Bos taurus SH3 domain containing GRB2 like 2, endophilin A1 (SH3GL2) [Q08DX1]

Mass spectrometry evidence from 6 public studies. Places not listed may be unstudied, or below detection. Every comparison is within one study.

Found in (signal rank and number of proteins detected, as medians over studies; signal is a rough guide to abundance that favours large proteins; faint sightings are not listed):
• cerebral cortex; no. 190 of 1200 (1 study)
• arcuate nucleus; no. 630 of 4300 (1 study)
• vitreous humor; no. 450 of 1200 (1 study)
• testis; no. 2200 of 4400 (1 study)
• kidney; no. 2600 of 5200 (1 study)

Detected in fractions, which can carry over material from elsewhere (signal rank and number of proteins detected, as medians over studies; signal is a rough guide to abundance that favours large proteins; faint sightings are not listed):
• vitreous humor, extracellular vesicles; no. 180 of 970 (1 study)
• rod outer segments, membranes; no. 460 of 2900 (1 study)